nusA Transcription termination/antitermination protein NusA in Pseudomonas aeruginosa

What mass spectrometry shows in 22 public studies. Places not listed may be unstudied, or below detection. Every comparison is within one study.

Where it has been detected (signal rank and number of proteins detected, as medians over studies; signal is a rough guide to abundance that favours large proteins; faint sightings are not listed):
cultured cells (Pseudomonas aeruginosa with Pseudomonas phage phiKZ) | rank 100 of 3000 (2 studies, 81 to 120)
cultured cells (Pseudomonas aeruginosa with Pseudomonas phage WCHPA-P1) | rank 120 of 3400 (1 study)
cultured cells | rank 180 of 2700 (16 studies, middle half 130 to 250)
intracellular in epithelial cells (Pseudomonas aeruginosa with Homo sapiens) | rank 260 of 4200 (1 study)
pellicle biofilm | rank 1200 of 1800 (1 study)

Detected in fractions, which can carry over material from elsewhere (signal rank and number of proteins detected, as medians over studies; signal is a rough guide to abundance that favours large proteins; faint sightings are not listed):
cultured cells, soluble fraction | rank 120 of 2200 (1 study)
cultured cells, polyphosphate granule-enriched pellet | rank 120 of 720 (1 study)
cultured cells, cell surface | rank 160 of 930 (1 study)
cultured cells, extracellular vesicles | rank 310 of 1800 (1 study)

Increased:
nutrient-replete growth vs 48 h nitrogen starvation, in Pseudomonas aeruginosa UCBPP-PA14 cells in MOPS minimal medium: 2.2-fold (n=4)

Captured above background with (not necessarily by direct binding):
heme probe IW02 vs DMSO, in probe-labelled, biotin-enriched proteins from Pseudomonas aeruginosa PAO1 cells: 2.1-fold (n=4)